Reticulon-like protein (LOC100284105) in Zea mays

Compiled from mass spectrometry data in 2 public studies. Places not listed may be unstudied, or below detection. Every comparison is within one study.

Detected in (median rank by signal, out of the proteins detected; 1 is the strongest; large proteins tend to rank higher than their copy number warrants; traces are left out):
root — no. 1400 of 2200 (1 study)

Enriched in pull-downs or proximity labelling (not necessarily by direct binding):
FEA3-TurboID pull-down vs non-transgenic pull-down, in streptavidin pull-downs from shoot apices of maize plants treated with biotin vs streptavidin pull-downs from shoot apices of maize non-transgenic plants treated with biotin: quantified only in FEA3-Turbo (n=3)
BAM1D-TurboID pull-down vs non-transgenic pull-down, in streptavidin pull-downs from shoot apices of maize plants treated with biotin vs streptavidin pull-downs from shoot apices of maize non-transgenic plants treated with biotin: quantified only in BAM1D-Turbo (n=3)